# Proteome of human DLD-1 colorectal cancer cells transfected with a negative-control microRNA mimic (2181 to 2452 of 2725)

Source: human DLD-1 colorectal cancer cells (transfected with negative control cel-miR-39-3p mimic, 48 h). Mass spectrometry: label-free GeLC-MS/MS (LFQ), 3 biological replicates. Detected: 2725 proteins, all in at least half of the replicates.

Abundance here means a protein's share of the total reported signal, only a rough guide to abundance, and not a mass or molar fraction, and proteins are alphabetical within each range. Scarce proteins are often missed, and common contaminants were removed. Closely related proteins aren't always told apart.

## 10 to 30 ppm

| gene | accession | description |
| --- | --- | --- |
| AARS2 | Q5JTZ9 | Alanine--tRNA ligase, mitochondrial |
| ABRACL | Q9P1F3 | Costars family protein ABRACL |
| ACSF2 | Q96CM8 | Medium-chain acyl-CoA ligase ACSF2, mitochondrial |
| ADAM9 | Q13443 | Disintegrin and metalloproteinase domain-containing protein 9 |
| ADGRG1 | Q9Y653 | Adhesion G-protein coupled receptor G1 |
| ADPGK | Q9BRR6 | ADP-dependent glucokinase |
| AGL | P35573 | Glycogen debranching enzyme |
| AKAP8L | Q9ULX6 | A-kinase anchor protein 8-like |
| AKR7A2/AKR7L | O43488 | Aflatoxin B1 aldehyde reductase member 2 |
| AMPD2 | Q01433 | AMP deaminase 2 |
| APLP2 | Q06481 | Amyloid beta precursor like protein 2 |
| APP | P05067 | Amyloid-beta precursor protein |
| APPL1 | Q9UKG1 | DCC-interacting protein 13-alpha |
| AQR | O60306 | RNA helicase aquarius |
| ARFGAP2 | Q8N6H7 | ADP-ribosylation factor GTPase-activating protein 2 |
| ARHGEF2 | Q92974 | Rho guanine nucleotide exchange factor 2 |
| ARIH1 | Q9Y4X5 | E3 ubiquitin-protein ligase ARIH1 |
| ARPC5 | O15511 | Actin-related protein 2/3 complex subunit 5 |
| ARRB1 | P49407 | Beta-arrestin-1 |
| ATP5MF | P56134 | ATP synthase F(0) complex subunit f, mitochondrial |
| ATP5MK | Q96IX5 | ATP synthase F(0) complex subunit k, mitochondrial |
| ATP6V1G1/ATP6V1G2 | O75348 | V-type proton ATPase subunit G 1 |
| AURKA | O14965 | Aurora kinase A |
| BAZ1A | Q9NRL2 | Bromodomain adjacent to zinc finger domain protein 1A |
| BRD4 | O60885 | Bromodomain-containing protein 4 |
| BUD23 | O43709 | 18S rRNA (guanine-N(7))-methyltransferase |
| BUD31 | P41223 | Protein BUD31 homolog |
| CASK | O14936 | Peripheral plasma membrane protein CASK |
| CASP7 | P55210 | Caspase-7 |
| CD59 | P13987 | CD59 glycoprotein |
| CDC123 | O75794 | Translation initiation factor eIF2 assembly protein |
| CDC23 | Q9UJX2 | Cell division cycle protein 23 homolog |
| CDC34 | P49427 | Ubiquitin-conjugating enzyme E2 R1 |
| CDC42BPB | Q9Y5S2 | Serine/threonine-protein kinase MRCK beta |
| CDC73 | Q6P1J9 | Parafibromin |
| CDK9 | P50750 | Cyclin-dependent kinase 9 |
| CHAMP1 | Q96JM3 | Chromosome alignment-maintaining phosphoprotein 1 |
| CHML | P26374 | Rab proteins geranylgeranyltransferase component A 2 |
| CHMP4A | Q9BY43 | Charged multivesicular body protein 4a |
| CISD2 | Q8N5K1 | CDGSH iron-sulfur domain-containing protein 2 |
| CMSS1 | Q9BQ75 | Protein CMSS1 |
| CMTR1 | Q8N1G2 | Cap-specific mRNA (nucleoside-2'-O-)-methyltransferase 1 |
| CNOT3 | O75175 | CCR4-NOT transcription complex subunit 3 |
| CNOT9 | Q92600 | CCR4-NOT transcription complex subunit 9 |
| COA7 | Q96BR5 | Cytochrome c oxidase assembly factor 7 |
| COQ9 | O75208 | Ubiquinone biosynthesis protein COQ9, mitochondrial |
| CPT2 | P23786 | Carnitine O-palmitoyltransferase 2, mitochondrial |
| CPVL | Q9H3G5 | Probable serine carboxypeptidase CPVL |
| CUL2 | Q13617 | Cullin-2 |
| CWC27 | Q6UX04 | Spliceosome-associated protein CWC27 homolog |
| CWF19L1 | Q69YN2 | CWF19-like protein 1 |
| CXADR | P78310 | Coxsackievirus and adenovirus receptor |
| DCTD | P32321 | Deoxycytidylate deaminase |
| DDX49 | Q9Y6V7 | Probable ATP-dependent RNA helicase DDX49 |
| DENND4C | Q5VZ89 | DENN domain-containing protein 4C |
| DIP2B/DIP2A | Q9P265 | Disco-interacting protein 2 homolog B |
| DNAAF10 | Q96MX6 | Dynein axonemal assembly factor 10 |
| DNAJB12 | Q9NXW2 | DnaJ homolog subfamily B member 12 |
| DNAJB6/DNAJB3/DNAJB8/… | O75190 | DnaJ homolog subfamily B member 6 |
| DNAJC11 | Q9NVH1 | DnaJ homolog subfamily C member 11 |
| DPP7 | Q9UHL4 | Dipeptidyl peptidase 2 |
| DYNLL2 | Q96FJ2 | Dynein light chain 2, cytoplasmic |
| DYNLRB1/DYNLRB2 | Q9NP97 | Dynein light chain roadblock-type 1 |
| ECI1 | P42126 | Enoyl-CoA delta isomerase 1, mitochondrial |
| EDC3 | Q96F86 | Enhancer of mRNA-decapping protein 3 |
| EEF1E1 | O43324 | Eukaryotic translation elongation factor 1 epsilon-1 |
| EFL1 | Q7Z2Z2 | Elongation factor-like GTPase 1 |
| EIF2B5 | Q13144 | Translation initiation factor eIF2B subunit epsilon |
| EIF4E2 | O60573 | Eukaryotic translation initiation factor 4E type 2 |
| EMC2 | Q15006 | ER membrane protein complex subunit 2 |
| ENSA | O43768 | Alpha-endosulfine |
| ERAL1 | O75616 | GTPase Era, mitochondrial |
| ERAP2 | Q6P179 | Endoplasmic reticulum aminopeptidase 2 |
| ERGIC3 | Q9Y282 | Endoplasmic reticulum-Golgi intermediate compartment protein 3 |
| ESF1 | Q9H501 | ESF1 homolog |
| EXOSC1 | Q9Y3B2 | Exosome complex component CSL4 |
| EXOSC5 | Q9NQT4 | Exosome complex component RRP46 |
| EXOSC9 | Q06265 | Exosome complex component RRP45 |
| FAHD2A/FAHD2B | Q96GK7 | Oxaloacetate tautomerase FAHD2A, mitochondrial |
| FAM111B | Q6SJ93 | Serine protease FAM111B |
| FAM3C | Q92520 | Protein FAM3C |
| FAR1 | Q8WVX9 | Fatty acyl-CoA reductase 1 |
| FNBP1L | Q5T0N5 | Formin-binding protein 1-like |
| FNTA | P49354 | Protein farnesyltransferase/geranylgeranyltransferase type-1 subunit alpha |
| FUCA1 | P04066 | Tissue alpha-L-fucosidase |
| GAA | P10253 | Lysosomal alpha-glucosidase |
| GATAD2B | Q8WXI9 | Transcriptional repressor p66-beta |
| GATD3 | P0DPI2 | Glutamine amidotransferase-like class 1 domain-containing protein 3, mitochondrial |
| GCC2 | Q8IWJ2 | GRIP and coiled-coil domain-containing protein 2 |
| GCHFR | P30047 | GTP cyclohydrolase 1 feedback regulatory protein |
| GIT2 | Q14161 | ARF GTPase-activating protein GIT2 |
| GOLGA3 | Q08378 | Golgin subfamily A member 3 |
| GTPBP1 | O00178 | GTP-binding protein 1 |
| GYS1 | P13807 | Glycogen [starch] synthase, muscle |
| HCCS | P53701 | Holocytochrome c-type synthase |
| HIBADH | P31937 | 3-hydroxyisobutyrate dehydrogenase, mitochondrial |
| HIP1R | O75146 | Huntingtin-interacting protein 1-related protein |
| HLA-C | P10321 | HLA class I histocompatibility antigen, C alpha chain |
| IRF2BPL | Q9H1B7 | Probable E3 ubiquitin-protein ligase IRF2BPL |
| KIF23 | Q02241 | Kinesin-like protein KIF23 |
| KIF2C | Q99661 | Kinesin-like protein KIF2C |
| KPNA1 | P52294 | Importin subunit alpha-5 |
| KYAT3 | Q6YP21 | Kynurenine--oxoglutarate transaminase 3 |
| LACTB2 | Q53H82 | Endoribonuclease LACTB2 |
| LAMB1 | P07942 | Laminin subunit beta-1 |
| LAMTOR1 | Q6IAA8 | Ragulator complex protein LAMTOR1 |
| LGALS8 | O00214 | Galectin-8 |
| LRRC1 | Q9BTT6 | Leucine-rich repeat-containing protein 1 |
| LRRC58 | Q96CX6 | Leucine-rich repeat-containing protein 58 |
| LSM12 | Q3MHD2 | Protein LSM12 |
| LSM14B | Q9BX40 | Protein LSM14 homolog B |
| LSM8 | O95777 | U6 snRNA-associated Sm-like protein LSm8 |
| LTV1 | Q96GA3 | Protein LTV1 homolog |
| MACROH2A2 | Q9P0M6 | Core histone macro-H2A.2 |
| MAEA | Q7L5Y9 | E3 ubiquitin-protein transferase MAEA |
| MAP4K4 | O95819 | Mitogen-activated protein kinase kinase kinase kinase 4 |
| MAPRE2 | Q15555 | Microtubule-associated protein RP/EB family member 2 |
| MARK2 | Q7KZI7 | Serine/threonine-protein kinase MARK2 |
| MARK3 | P27448 | MAP/microtubule affinity-regulating kinase 3 |
| MAVS | Q7Z434 | Mitochondrial antiviral-signaling protein |
| MAZ | P56270 | Myc-associated zinc finger protein |
| MED15 | Q96RN5 | Mediator of RNA polymerase II transcription subunit 15 |
| MEPCE | Q7L2J0 | 7SK snRNA methylphosphate capping enzyme |
| MGMT | P16455 | Methylated-DNA--protein-cysteine methyltransferase |
| MLKL | Q8NB16 | Mixed lineage kinase domain-like protein |
| MMS19 | Q96T76 | MMS19 nucleotide excision repair protein homolog |
| MRPL13 | Q9BYD1 | Large ribosomal subunit protein uL13m |
| MRPL17 | Q9NRX2 | Large ribosomal subunit protein bL17m |
| MRPL19 | P49406 | Large ribosomal subunit protein bL19m |
| MRPL40 | Q9NQ50 | Large ribosomal subunit protein mL40 |
| MRPS26 | Q9BYN8 | Small ribosomal subunit protein mS26 |
| MRPS6 | P82932 | Small ribosomal subunit protein bS6m |
| MTA1 | Q13330 | Metastasis-associated protein MTA1 |
| MTUS1 | Q9ULD2 | Microtubule-associated tumor suppressor 1 |
| MYDGF | Q969H8 | Myeloid-derived growth factor |
| NCBP2 | P52298 | Nuclear cap-binding protein subunit 2 |
| NCBP3 | Q53F19 | Nuclear cap-binding protein subunit 3 |
| NDUFA7 | O95182 | NADH dehydrogenase [ubiquinone] 1 alpha subcomplex subunit 7 |
| NDUFB4 | O95168 | NADH dehydrogenase [ubiquinone] 1 beta subcomplex subunit 4 |
| NHSL3 | Q9P206 | NHS-like protein 3 |
| NIT1 | Q86X76 | Deaminated glutathione amidase |
| NPTN | Q9Y639 | Neuroplastin |
| NSA2 | O95478 | Ribosome biogenesis protein NSA2 homolog |
| NSUN5/NSUN5P2/NSUN5P1 | Q96P11 | 28S rRNA (cytosine-C(5))-methyltransferase |
| NT5C3A | Q9H0P0 | Cytosolic 5'-nucleotidase 3A |
| NUB1 | Q9Y5A7 | NEDD8 ultimate buster 1 |
| NUCB1 | Q02818 | Nucleobindin-1 |
| NUP35 | Q8NFH5 | Nucleoporin NUP35 |
| NUP85 | Q9BW27 | Nuclear pore complex protein Nup85 |
| OCLN | Q16625 | Occludin |
| OSBPL9 | Q96SU4 | Oxysterol-binding protein-related protein 9 |
| PAF1 | Q8N7H5 | RNA polymerase II-associated factor 1 homolog |
| PALD1 | Q9ULE6 | Paladin |
| PALS2 | Q9NZW5 | Protein PALS2 |
| PARP14 | Q460N5 | Protein mono-ADP-ribosyltransferase PARP14 |
| PBRM1 | Q86U86 | Protein polybromo-1 |
| PCID2 | Q5JVF3 | PCI domain-containing protein 2 |
| PDHX | O00330 | Pyruvate dehydrogenase protein X component, mitochondrial |
| PEA15 | Q15121 | Astrocytic phosphoprotein PEA-15 |
| PHF5A | Q7RTV0 | PHD finger-like domain-containing protein 5A |
| PHF6 | Q8IWS0 | PHD finger protein 6 |
| PHPT1 | Q9NRX4 | 14 kDa phosphohistidine phosphatase |
| PIN1 | Q13526 | Peptidyl-prolyl cis-trans isomerase NIMA-interacting 1 |
| PINX1/SOX7 | Q96BK5 | PIN2/TERF1-interacting telomerase inhibitor 1 |
| PLK1 | P53350 | Serine/threonine-protein kinase PLK1 |
| PM20D2 | Q8IYS1 | Xaa-Arg dipeptidase |
| PMM2 | O15305 | Phosphomannomutase 2 |
| PMVK | Q15126 | Phosphomevalonate kinase |
| POLD1 | P28340 | DNA polymerase delta catalytic subunit |
| POLR1G | O15446 | DNA-directed RNA polymerase I subunit RPA34 |
| POLR2C | P19387 | DNA-directed RNA polymerase II subunit RPB3 |
| POLR2E | P19388 | DNA-directed RNA polymerases I, II, and III subunit RPABC1 |
| PPAN | Q9NQ55 | Suppressor of SWI4 1 homolog |
| PPCS | Q9HAB8 | Phosphopantothenate--cysteine ligase |
| PPP1R2/PPP1R2B | P41236 | Protein phosphatase inhibitor 2 |
| PPP1R7 | Q15435 | Protein phosphatase 1 regulatory subunit 7 |
| PRIM2 | P49643 | DNA primase large subunit |
| PRKCI | P41743 | Protein kinase C iota type |
| PRPF39 | Q86UA1 | Pre-mRNA-processing factor 39 |
| PSME3IP1 | Q9GZU8 | PSME3-interacting protein |
| PSME4 | Q14997 | Proteasome activator complex subunit 4 |
| PTGFRN | Q9P2B2 | Prostaglandin F2 receptor negative regulator |
| PTK2 | Q05397 | Focal adhesion kinase 1 |
| PTRHD1 | Q6GMV3 | Putative peptidyl-tRNA hydrolase PTRHD1 |
| PUS1 | Q9Y606 | Pseudouridylate synthase 1 homolog |
| PVR | P15151 | Poliovirus receptor |
| RAB8B | Q92930 | Ras-related protein Rab-8B |
| RB1 | P06400 | Retinoblastoma-associated protein |
| RBM34 | P42696 | RNA-binding protein 34 |
| RDH13 | Q8NBN7 | Retinol dehydrogenase 13 |
| REXO4 | Q9GZR2 | RNA exonuclease 4 |
| RGS10 | O43665 | Regulator of G-protein signaling 10 |
| RHOB | P62745 | Rho-related GTP-binding protein RhoB |
| RIF1 | Q5UIP0 | Telomere-associated protein RIF1 |
| RING1 | Q06587 | E3 ubiquitin-protein ligase RING1 |
| RPF1 | Q9H9Y2 | Ribosome production factor 1 |
| RPUSD2 | Q8IZ73 | Pseudouridylate synthase RPUSD2 |
| RTCA | O00442 | RNA 3'-terminal phosphate cyclase |
| RTKN | Q9BST9 | Rhotekin |
| RUNX2 | Q13950 | Runt-related transcription factor 2 |
| SAAL1 | Q96ER3 | Protein SAAL1 |
| SATB2 | Q9UPW6 | DNA-binding protein SATB2 |
| SCAF11 | Q99590 | Protein SCAF11 |
| SCAF4 | O95104 | SR-related and CTD-associated factor 4 |
| SCAF8 | Q9UPN6 | SR-related and CTD-associated factor 8 |
| SDAD1 | Q9NVU7 | Protein SDA1 homolog |
| SDHB | P21912 | Succinate dehydrogenase [ubiquinone] iron-sulfur subunit, mitochondrial |
| SEC24D | O94855 | Protein transport protein Sec24D |
| SEPTIN8 | Q92599 | Septin-8 |
| SLC1A4 | P43007 | Neutral amino acid transporter A |
| SLC25A1 | P53007 | Tricarboxylate transport protein, mitochondrial |
| SLC35B2 | Q8TB61 | Adenosine 3'-phospho 5'-phosphosulfate transporter 1 |
| SLC4A2/SLC4A3 | P04920 | Anion exchange protein 2 |
| SMARCB1 | Q12824 | SWI/SNF-related matrix-associated actin-dependent regulator of chromatin subfamily B member 1 |
| SMARCD1 | Q96GM5 | SWI/SNF-related matrix-associated actin-dependent regulator of chromatin subfamily D member 1 |
| SNAP23 | O00161 | Synaptosomal-associated protein 23 |
| SNTB1 | Q13884 | Beta-1-syntrophin |
| SNX12 | Q9UMY4 | Sorting nexin-12 |
| SNX9 | Q9Y5X1 | Sorting nexin-9 |
| SPCS3 | P61009 | Signal peptidase complex subunit 3 |
| SRA1 | Q9HD15 | Steroid receptor RNA activator 1 |
| SRFBP1 | Q8NEF9 | Serum response factor-binding protein 1 |
| STAMBP | O95630 | STAM-binding protein |
| STEAP3 | Q658P3 | Metalloreductase STEAP3 |
| STRBP | Q96SI9 | Spermatid perinuclear RNA-binding protein |
| STRN3/STRN4 | Q13033 | Striatin-3 |
| STXBP3 | O00186 | Syntaxin-binding protein 3 |
| SULT2B1 | O00204 | Sulfotransferase 2B1 |
| SYNJ2BP | P57105 | Synaptojanin-2-binding protein |
| TACC3 | Q9Y6A5 | Transforming acidic coiled-coil-containing protein 3 |
| TBC1D2 | Q9BYX2 | TBC1 domain family member 2A |
| TBCE | Q15813 | Tubulin-specific chaperone E |
| TELO2 | Q9Y4R8 | Telomere length regulation protein TEL2 homolog |
| TEX264 | Q9Y6I9 | Testis-expressed protein 264 |
| TFB2M | Q9H5Q4 | Dimethyladenosine transferase 2, mitochondrial |
| TGOLN2 | O43493 | Trans-Golgi network integral membrane protein 2 |
| TIGAR | Q9NQ88 | Fructose-2,6-bisphosphatase TIGAR |
| TIMM13 | Q9Y5L4 | Mitochondrial import inner membrane translocase subunit Tim13 |
| TMED2 | Q15363 | Transmembrane emp24 domain-containing protein 2 |
| TOE1 | Q96GM8 | Target of EGR1 protein 1 |
| TP53BP1 | Q12888 | TP53-binding protein 1 |
| TPMT | P51580 | Thiopurine S-methyltransferase |
| TRIR | Q9BQ61 | Telomerase RNA component interacting RNase |
| TRMT1 | Q9NXH9 | tRNA (guanine(26)-N(2))-dimethyltransferase |
| TRMT1L | Q7Z2T5 | tRNA (guanine(27)-N(2))-dimethyltransferase |
| TRUB1 | Q8WWH5 | Pseudouridylate synthase TRUB1 |
| TTF2 | Q9UNY4 | Transcription termination factor 2 |
| TXN2 | Q99757 | Thioredoxin, mitochondrial |
| UBA5 | Q9GZZ9 | Ubiquitin-like modifier-activating enzyme 5 |
| UBE2O | Q9C0C9 | (E3-independent) E2 ubiquitin-conjugating enzyme |
| UBE2T | Q9NPD8 | Ubiquitin-conjugating enzyme E2 T |
| UBE3A | Q05086 | Ubiquitin-protein ligase E3A |
| UBL4A | P11441 | Ubiquitin-like protein 4A |
| UBR5 | O95071 | E3 ubiquitin-protein ligase UBR5 |
| USP8 | P40818 | Ubiquitin carboxyl-terminal hydrolase 8 |
| UTP15 | Q8TED0 | U3 small nucleolar RNA-associated protein 15 homolog |
| UTP3 | Q9NQZ2 | Something about silencing protein 10 |
| VAMP8 | Q9BV40 | Vesicle-associated membrane protein 8 |
| VCPIP1 | Q96JH7 | Deubiquitinating protein VCPIP1 |
| VPS33A | Q96AX1 | Vacuolar protein sorting-associated protein 33A |
| VTI1B | Q9UEU0 | Vesicle transport through interaction with t-SNAREs homolog 1B |
| VWA8 | A3KMH1 | von Willebrand factor A domain-containing protein 8 |
| WASHC2C/WASHC2A | Q9Y4E1 | WASH complex subunit 2C |
| WDR75 | Q8IWA0 | WD repeat-containing protein 75 |
| WTAP | Q15007 | Pre-mRNA-splicing regulator WTAP |
| XPC | Q01831 | DNA repair protein complementing XP-C cells |
| XRCC1 | P18887 | DNA repair protein XRCC1 |
| XRCC4 | Q13426 | DNA repair protein XRCC4 |
| YARS2 | Q9Y2Z4 | Tyrosine--tRNA ligase, mitochondrial |
| ZFP91 | Q96JP5 | E3 ubiquitin-protein ligase ZFP91 |
| ZRANB2 | O95218 | Zinc finger Ran-binding domain-containing protein 2 |
| ZW10 | O43264 | Centromere/kinetochore protein zw10 homolog |